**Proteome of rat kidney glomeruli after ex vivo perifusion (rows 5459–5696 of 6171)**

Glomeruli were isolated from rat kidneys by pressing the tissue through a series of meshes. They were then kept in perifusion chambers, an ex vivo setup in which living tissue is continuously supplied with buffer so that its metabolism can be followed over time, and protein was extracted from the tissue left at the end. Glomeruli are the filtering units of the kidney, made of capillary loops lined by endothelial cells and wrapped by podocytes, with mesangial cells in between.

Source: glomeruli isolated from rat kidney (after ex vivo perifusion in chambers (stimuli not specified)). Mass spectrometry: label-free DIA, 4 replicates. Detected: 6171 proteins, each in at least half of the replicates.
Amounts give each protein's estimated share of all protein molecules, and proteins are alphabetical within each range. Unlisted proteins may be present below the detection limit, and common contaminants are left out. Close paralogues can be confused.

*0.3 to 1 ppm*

| gene | protein |
| --- | --- |
| Abcd1 | ATP-binding cassette sub-family D member 1 |
| Ace | Angiotensin-converting enzyme |
| Ace2 | Angiotensin-converting enzyme 2 |
| Adarb1 | Double-stranded RNA-specific editase 1 |
| Afg2a | Spermatogenesis associated 5 |
| Agfg2 | ArfGAP with FG repeats 2 |
| Aktip | AKT-interacting protein |
| Amot | Angiomotin |
| Ankrd50 | Ankyrin repeat domain containing 50 |
| Apaf1 | Apoptotic protease-activating factor 1 |
| Arhgef5 | Rho guanine nucleotide exchange factor 5 |
| Arid2 | AT-rich interaction domain 2 |
| Arl10 | ADP-ribosylation factor like GTPase 10 |
| Ascc2 | Activating signal cointegrator 1 complex subunit 2 |
| Atf2 | Cyclic AMP-dependent transcription factor ATF-2 |
| Avl9 | AVL9 cell migration associated |
| Babam2 | BRISC and BRCA1-A complex member 2 |
| Bcl10 | B-cell lymphoma/leukemia 10 |
| Bcl2l11 | Bcl-2-like protein 11 |
| Bcl2l2 | Bcl-2-like protein 2 |
| Bcl7b | BAF chromatin remodeling complex subunit BCL7B |
| Bend5 | BEN domain containing 5 |
| Bin3 | Bridging integrator 3 |
| Bltp1 | Bridge-like lipid transfer protein family member 1 |
| Bltp3a | Bridge-like lipid transfer protein family member 3A |
| C2cd5 | C2 calcium-dependent domain containing 5 |
| Camsap2 | Calmodulin-regulated spectrin-associated protein 2 |
| Capn7 | Calpain 7 |
| Casr | Extracellular calcium-sensing receptor |
| Castor1 | Cytosolic arginine sensor for mTORC1 subunit 1 |
| Cd40 | Tumor necrosis factor receptor superfamily member 5 |
| Cdc14a | protein-tyrosine-phosphatase |
| Cdc40 | Cdc40 protein |
| Cdk4 | Cyclin-dependent kinase 4 |
| Cep250 | Centrosomal protein 250 |
| Chd8 | Chromodomain-helicase-DNA-binding protein 8 |
| Chmp4c | Charged multivesicular body protein 4c |
| Clcn6 | Chloride channel protein |
| Cnksr3 | Connector enhancer of kinase suppressor of ras 3 |
| Cnot10 | CCR4-NOT transcription complex subunit 10 |
| Col11a1 | Collagen alpha-1(XI) chain |
| Cpeb4 | Cytoplasmic polyadenylation element binding protein 4 |
| Cracdl | CRACD like |
| Crybg1 | Crystallin beta-gamma domain containing 1 |
| Csgalnact1 | Hexosyltransferase |
| Cttnbp2 | Cortactin-binding protein 2 |
| Cul7 | Cullin-7 |
| Cyfip2 | Cytoplasmic FMR1-interacting protein |
| CYP2J4 | Cytochrome P450 2J4 |
| Cyp2u1 | Cytochrome P450 2U1 |
| Daglb | Diacylglycerol lipase-beta |
| Dapk1 | non-specific serine/threonine protein kinase |
| Dcaf5 | DDB1 and CUL4 associated factor 5 |
| Dctn5 | Dynactin subunit 5 |
| Ddr1 | Epithelial discoidin domain-containing receptor 1 |
| Ddx10 | ATP-dependent RNA helicase |
| Ddx27 | RNA helicase |
| Depdc7 | DEP domain-containing protein 7 |
| Dhx8 | RNA helicase |
| Dicer1 | Endoribonuclease Dicer |
| Dmap1 | DNA methyltransferase 1-associated protein 1 |
| Dnaaf5 | Dynein, axonemal, assembly factor 5 |
| Dop1a | DOP1 leucine zipper like protein A |
| Dpp9 | dipeptidyl-peptidase IV |
| Dtd2 | D-aminoacyl-tRNA deacylase |
| Dtymk | dTMP kinase |
| Egf | Pro-epidermal growth factor |
| Ehbp1l1 | EH domain binding protein 1-like 1 |
| Eif2ak4 | eIF-2-alpha kinase GCN2 |
| Eif2d | Eukaryotic translation initiation factor 2D |
| ENSRNOG00000063112 | UDP-glucose glycoprotein glucosyltransferase 2 |
| Ep400 | E1A binding protein p400 |
| Epb41l4a | Erythrocyte membrane protein band 4.1 like 4A |
| Ercc3 | General transcription and DNA repair factor IIH helicase/translocase subunit XPB |
| Evi5l | Ecotropic viral integration site 5-like |
| Evpl | Envoplakin |
| Extl3 | Exostosin-like glycosyltransferase 3 |
| Fam118b | Protein FAM118B |
| Fbxo3 | F-box only protein 3 |
| Fbxo4 | F-box protein 4 |
| Fchsd1 | FCH and double SH3 domains 1 |
| Fgfr1 | Fibroblast growth factor receptor 1 |
| Flrt2 | Leucine-rich repeat transmembrane protein FLRT2 |
| Flt4 | Vascular endothelial growth factor receptor 3 |
| Focad | Focadhesin |
| Frmd4a | FERM domain containing 4A |
| Ganc | Glucosidase, alpha |
| Gatad2a | GATA zinc finger domain containing 2A |
| Get4 | Guided entry of tail-anchored proteins factor 4 |
| Gga2 | Golgi associated, gamma adaptin ear containing, ARF binding protein 2 |
| Ghdc | GH3 domain containing |
| Gmcl1 | Germ cell-less protein |
| Gpkow | G-patch domain and KOW motifs-containing protein |
| Grap | GRB2-related adaptor protein |
| Grwd1 | Glutamate-rich WD repeat-containing protein 1 |
| Gsk3a | Glycogen synthase kinase-3 alpha |
| Gtf3c2 | General transcription factor IIIC subunit 2 |
| Gtf3c3 | General transcription factor IIIC subunit 3 |
| Gvin1 | GTPase, very large interferon inducible 1 |
| Helz2 | RNA helicase |
| Hltf | Helicase-like transcription factor |
| Hmga2 | High mobility group AT-hook 2 |
| Homer2 | Homer protein homolog 2 |
| Hpdl | 4-hydroxyphenylpyruvate dioxygenase-like protein |
| Hrc | Histidine rich calcium binding protein |
| Hspbap1 | HSPB1-associated protein 1 |
| Hspbp1 | Hsp70-binding protein 1 |
| Idnk | Probable gluconokinase |
| Ift81 | Intraflagellar transport protein 81 homolog |
| Impdh1 | Inosine-5'-monophosphate dehydrogenase 1 |
| Ing5 | Inhibitor of growth protein |
| Ints14 | Integrator complex subunit 14 |
| Ints2 | Integrator complex subunit 2 |
| Ints5 | Integrator complex subunit 5 |
| Ints6 | Integrator complex subunit 6 |
| Ints8 | Integrator complex subunit 8 |
| Ip6k1 | Inositol hexakisphosphate kinase 1 |
| Iqce | IQ motif containing E |
| Itga4 | Integrin subunit alpha 4 |
| Kat8 | Histone acetyltransferase KAT8 |
| Kcmf1 | E3 ubiquitin-protein ligase KCMF1 |
| Kiaa1671 | RIKEN cDNA 2900026A02 gene |
| Kif16b | Kinesin family member 16B |
| Kif1b | Kinesin-like protein KIF1B |
| Kifbp | KIF-binding protein |
| Kifc3 | Kinesin-like protein |
| Leng8 | Leukocyte receptor cluster member 8 |
| Lipe | Hormone-sensitive lipase |
| LOC120102832 | RNA-binding protein 12B-A-like |
| Lsm14b | LSM family member 14B |
| Lzts2 | Leucine zipper putative tumor suppressor 2 |
| Magi1 | Membrane-associated guanylate kinase, WW and PDZ domain-containing protein 1 |
| Malt1 | MALT1 paracaspase |
| Map1s | Microtubule-associated protein 1S |
| Mast4 | non-specific serine/threonine protein kinase |
| Matn2 | Matrilin 2 |
| Mboat7 | Lysophospholipid acyltransferase 7 |
| Med14 | Mediator of RNA polymerase II transcription subunit 14 |
| Med8 | Mediator of RNA polymerase II transcription subunit 8 |
| Mef2d | Myocyte-specific enhancer factor 2D |
| Metap1d | Methionine aminopeptidase |
| Mettl13 | Methyltransferase 13, eEF1A lysine and N-terminal methyltransferase |
| Mical3 | F-actin monooxygenase |
| Mindy1 | Ubiquitin carboxyl-terminal hydrolase MINDY-1 |
| Mlx | MAX dimerization protein MLX |
| Morc3 | MORC family CW-type zinc finger 3 |
| Mpp7 | MAGUK p55 subfamily member 7 |
| Mtmr3 | Phosphatidylinositol-3,5-bisphosphate 3-phosphatase MTMR3 |
| Mtnap1 | Hypothetical LOC287798 |
| Mvk | Mevalonate kinase |
| Myl6bl1 | Myosin light chain 6B |
| Myo1g | Myosin IG |
| Nbeal1 | Neurobeachin-like 1 |
| Ncdn | Neurochondrin |
| Ndrg2 | Protein NDRG2 |
| Nelfe | Negative elongation factor E |
| Nmd3 | 60S ribosomal export protein NMD3 |
| Nop9 | NOP9 nucleolar protein |
| Npr2 | Atrial natriuretic peptide receptor 2 |
| Obsl1 | Obscurin-like protein 1 |
| Pacs2 | Phosphofurin acidic cluster sorting protein 2 |
| Pak1 | Serine/threonine-protein kinase PAK 1 |
| Paox | Polyamine oxidase |
| Paxbp1 | PAX3 and PAX7 binding protein 1 |
| Pcmtd2 | Protein-L-isoaspartate (D-aspartate) O-methyltransferase domain containing 2 |
| Pgm2l1 | Phosphoglucomutase 2-like 1 |
| Phf1 | PHD finger protein 1 |
| Phf3 | PHD finger protein 3 |
| Pigg | GPI ethanolamine phosphate transferase 2 |
| Pik3cb | Phosphatidylinositol 4,5-bisphosphate 3-kinase catalytic subunit beta isoform |
| Pip4k2b | Phosphatidylinositol 5-phosphate 4-kinase type-2 beta |
| Plxna1 | Plexin A1 |
| Pomt1 | Protein O-mannosyl-transferase 1 |
| Ppp1r10 | Serine/threonine-protein phosphatase 1 regulatory subunit 10 |
| Ppp2r5b | Serine/threonine-protein phosphatase 2A 56 kDa regulatory subunit beta isoform |
| Ppp3cc | Serine/threonine-protein phosphatase |
| Ppwd1 | peptidylprolyl isomerase |
| Prkci | Protein kinase C iota type |
| Prmt3 | Protein arginine N-methyltransferase 3 |
| Prpf39 | Pre-mRNA processing factor 39 |
| Ptar1 | Protein prenyltransferase alpha subunit repeat containing 1 |
| Ptpn2 | Tyrosine-protein phosphatase non-receptor type 2 |
| Ptpre | Receptor-type tyrosine-protein phosphatase epsilon |
| Rab25 | Ras-related protein Rab-25 |
| Ranbp6 | RAN binding protein 6 |
| Rap1gap | Rap1 GTPase-activating protein |
| Rapgef4 | Rap guanine nucleotide exchange factor 4 |
| Rfx1 | Regulatory factor X1 |
| Rhpn2 | Rhophilin-2 |
| Riox2 | Ribosomal oxygenase 2 |
| Rpap1 | RNA polymerase II-associated protein 1 |
| Rpp30 | Ribonuclease P/MRP subunit p30 |
| Rreb1 | Ras responsive element binding protein 1 |
| Rybp | RING1 and YY1 binding protein |
| Scai | Protein SCAI |
| Sec22a | Vesicle-trafficking protein SEC22a |
| Sema3b | Semaphorin 3B |
| Setx | Senataxin |
| Sh3pxd2b | SH3 and PX domains 2B |
| Sike1 | Suppressor of IKBKE 1 |
| Sin3b | SIN3 transcription regulator family member B |
| Slc28a1 | Sodium/nucleoside cotransporter 1 |
| Slc39a10 | Solute carrier family 39 member 10 |
| Slc9a9 | Sodium/hydrogen exchanger 9 |
| Smsl1 | Similar to spermine synthase |
| Snx16 | Sorting nexin-16 |
| Srcin1 | SRC kinase signaling inhibitor 1 |
| St6galnac2 | alpha-N-acetylgalactosaminide alpha-2,6-sialyltransferase |
| Stk4 | Serine/threonine-protein kinase 4 |
| Ston2 | Stonin-2 |
| Sv2a | Synaptic vesicle glycoprotein 2A |
| Syk | Tyrosine-protein kinase SYK |
| Tacc2 | Transforming, acidic coiled-coil containing protein 2 |
| Tanc2 | Protein TANC2 |
| Tgfbrap1 | Transforming growth factor, beta receptor associated protein 1 |
| Tmcc2 | Transmembrane and coiled-coil domain family 2 |
| Tmed8 | Transmembrane p24 trafficking protein family member 8 |
| Tmtc1 | dolichyl-phosphate-mannose--protein mannosyltransferase |
| Tnpo3 | Transportin 3 |
| Trim2 | Tripartite motif-containing protein 2 |
| Trim33 | Tripartite motif-containing 33 |
| Uap1 | UDP-N-acetylglucosamine pyrophosphorylase 1 |
| Ubr1 | E3 ubiquitin-protein ligase |
| Ugt2b7 | UDP-glucuronosyltransferase 2B7 |
| Utp25 | U3 small nucleolar RNA-associated protein 25 homolog |
| Virma | Vir like m6A methyltransferase associated |
| Vsig10 | V-set and immunoglobulin domain containing 10 |
| Wdr47 | WD repeat domain 47 |
| Wrn | DNA 3'-5' helicase |
| Xrcc1 | DNA repair protein XRCC1 |
| Yaf2 | YY1 associated factor 2 |
| Ythdf2 | YTH domain-containing family protein |
| Zc3h13 | Zinc finger CCCH type containing 13 |
| Zc3hc1 | Zc3hc1 protein |
| Zer1 | Zyg-11 related, cell cycle regulator |
| Zfp598 | RING-type E3 ubiquitin transferase |
| Zmym5 | Zinc finger MYM-type containing 5 |
| Zpr1 | ZPR1 zinc finger |